== Drosophila melanogaster Latrophilin Cirl (Cirl) [A1Z7G7] ==

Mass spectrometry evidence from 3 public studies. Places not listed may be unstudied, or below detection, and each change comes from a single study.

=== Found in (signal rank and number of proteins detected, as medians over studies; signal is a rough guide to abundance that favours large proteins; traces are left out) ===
• head; #3400 of 5300 (1 study)

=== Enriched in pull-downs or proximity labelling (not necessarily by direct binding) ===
• Toll-8::sYFP2 GFP-Trap pull-down vs control GFP-Trap pull-down without GFP, in anti-GFP pull-downs from Drosophila melanogaster embryos: quantified only in Toll-8::sYFP2 (n=3)
• anti-BRP immunoprecipitation vs IgG control, in immunoprecipitates from synaptosome preparations of adult Drosophila melanogaster heads: 35-fold (n=4)